**Macaca mulatta APIP (Methylthioribulose-1-phosphate dehydratase)**

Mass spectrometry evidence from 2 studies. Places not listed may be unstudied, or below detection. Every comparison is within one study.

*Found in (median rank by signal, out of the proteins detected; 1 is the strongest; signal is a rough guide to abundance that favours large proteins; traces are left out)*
seminal plasma	no. 910 of 1600 (1 study)
skin of back	no. 1700 of 5300 (1 study)
thymus	no. 2100 of 6800 (1 study)
skeletal muscle	no. 1200 of 2000 (1 study)
facial skin	no. 1700 of 3400 (1 study)
spleen	no. 2400 of 6400 (1 study)
fallopian tube	no. 2500 of 6400 (1 study)
cecum	no. 2600 of 6500 (1 study)
adrenal gland	no. 2700 of 7100 (1 study)
thyroid gland	no. 2300 of 5000 (1 study)
ileocecum	no. 2400 of 5300 (1 study)
femoral artery	no. 2000 of 3500 (1 study)
carotid artery	no. 2300 of 4500 (1 study)
femoral vein	no. 2000 of 3300 (1 study)
stomach	no. 2800 of 6600 (1 study)
lung	no. 2800 of 6200 (1 study)
uterus	no. 2500 of 4800 (1 study)
liver	no. 2700 of 4900 (1 study)
pancreas	no. 2900 of 5300 (1 study)
supramarginal gyrus	no. 3200 of 6200 (1 study)
duodenum	no. 3200 of 5900 (1 study)
kidney	no. 3300 of 5900 (1 study)
aortic arch	no. 3000 of 4800 (1 study)